Pseudomonas phage phiKZ Q8SD65 (PHIKZ097)

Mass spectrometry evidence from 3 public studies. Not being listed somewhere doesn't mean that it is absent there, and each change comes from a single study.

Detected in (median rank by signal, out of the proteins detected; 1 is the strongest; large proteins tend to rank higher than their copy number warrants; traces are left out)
cultured cells (Pseudomonas aeruginosa with Pseudomonas phage phiKZ): no. 280 of 3000 (2 studies, 150 to 410)

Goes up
phiKZ infection (5 min) vs uninfected, without Juk, in Pseudomonas aeruginosa cells grown in culture: 5.3× (n=3)

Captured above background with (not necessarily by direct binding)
virion-packaged gp93-FLAG pull-down vs mNeonGreen-FLAG pull-down, in anti-FLAG pull-downs from Pseudomonas aeruginosa PAO1 cells infected with phage phiKZ for 15 min: quantified only in gp93 virion (n=3)